Fecal metabolites of Swiss Webster mice mono-colonized with Citrobacter portucalensis versus germ-free

Germ-free male Swiss Webster mice were colonized with Citrobacter portucalensis, a facultatively anaerobic enterobacterium, and compared nine days later with germ-free mice from the same cohort. Fecal metabolites were assigned against a library of authentic standards.

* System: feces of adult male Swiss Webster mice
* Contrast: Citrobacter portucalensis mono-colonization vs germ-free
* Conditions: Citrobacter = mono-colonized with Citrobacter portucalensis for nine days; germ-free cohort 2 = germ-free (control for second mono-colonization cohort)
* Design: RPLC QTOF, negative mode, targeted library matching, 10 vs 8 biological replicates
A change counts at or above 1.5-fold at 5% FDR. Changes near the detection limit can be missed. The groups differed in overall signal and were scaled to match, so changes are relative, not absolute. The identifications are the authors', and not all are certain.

Of 112 compounds tested, 23 were higher and 26 lower in “Citrobacter” than in “germ-free cohort 2”.

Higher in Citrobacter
* Indolelactic acid | 240-fold, 10/10 agree
* 2-Hydroxy-3-methylpentanoic acid or 2-Hydroxy-4-methylpentanoic acid | 110-fold, 10/10 agree
* 3-Phenyllactic acid | 32-fold, 10/10 agree
* Methylmalonic acid or Succinic acid | 22-fold, 10/10 agree
* N-Acetylmuramic acid | 9.5-fold, 5/5 agree
* Palmitic acid | 6.3-fold, 10/10 agree
* Thymine | 6.2-fold, 5/5 agree
* Malic acid | 6-fold, 10/10 agree
* 2-Oxoglutaric acid | 3.7-fold, 10/10 agree
* Hydroxyglutaric acid or Citramalic acid | 2.7-fold, 10/10 agree
* Taurochenodeoxycholic acid | 2.3-fold, 9/10 agree
* 5-Sulfosalicylic acid | 2.3-fold, 5/5 agree
* Fumaric acid or Maleic acid | 2.3-fold, 9/10 agree
* Homovanillic acid sulfate | 2.1-fold, 10/10 agree
* Cystathionine | 2-fold, 5/5 agree
* Hexose | 1.9-fold, 5/5 agree
* N-Acetylglutamic acid | 1.9-fold, 10/10 agree
* Allantoin | 1.8-fold, 10/10 agree
* Tauroursodeoxycholic acid | 1.8-fold, 10/10 agree
* 2-Hydroxybutyric acid or 3-Hydroxybutyric acid or 3-Hydroxyisobutyric acid | 1.7-fold, 5/5 agree
* Taurocholic acid | 1.7-fold, 10/10 agree
* Arginine | 1.5-fold, 10/10 agree
* Isethionic acid | 1.5-fold, 10/10 agree

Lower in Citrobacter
* Thymidine | 40-fold, 5/5 agree
* Guanosine | 35-fold, 10/10 agree
* Maltotriose or Raffinose | 29-fold, 10/10 agree
* Galactitol or Mannitol | 17-fold, 10/10 agree
* Lactose | 16-fold, 5/5 agree
* Aspartyl-phenylalanine | 14-fold, 5/5 agree
* Galactaric acid or Saccharic acid | 11-fold, 10/10 agree
* Glutamic acid | 9.8-fold, 10/10 agree
* Uridine | 7.8-fold, 5/5 agree
* Glucuronic acid | 7.4-fold, 10/10 agree
* Allothreonine or Homoserine | 6.8-fold, 5/5 agree
* 4-Aminobutyric acid | 6.8-fold, 10/10 agree
* Tyrosine | 4.7-fold, 5/5 agree
* Disaccharide | 4.3-fold, 5/5 agree
* Inosine | 4.1-fold, 10/10 agree
* 3-Ureidopropionic acid or Asparagine or Glycyl-glycine | 3.7-fold, 10/10 agree
* Serine | 3.7-fold, 10/10 agree
* Maleamic acid | 3.6-fold, 10/10 agree
* Glutamine | 2.9-fold, 5/5 agree
* Stachyose | 2.9-fold, 9/10 agree
* Gluconic acid | 2.7-fold, 10/10 agree
* Aspartic acid | 2.6-fold, 10/10 agree
* Quinic acid | 2.5-fold, 5/5 agree
* Ophthalmic acid | 2.3-fold, 5/5 agree
* Proline | 2.2-fold, 5/5 agree
* 3,4-Dihydroxymandelic acid | 1.8-fold, 5/5 agree

Lactic acid derivatives of tryptophan, phenylalanine and branched-chain amino acids (indolelactic, phenyllactic and hydroxy-methylpentanoic acids) increase strongly, along with succinic or methylmalonic acid and malic acid. Lactose, raffinose or maltotriose, and stachyose fall, as do nucleosides such as thymidine and guanosine, consistent with bacterial consumption.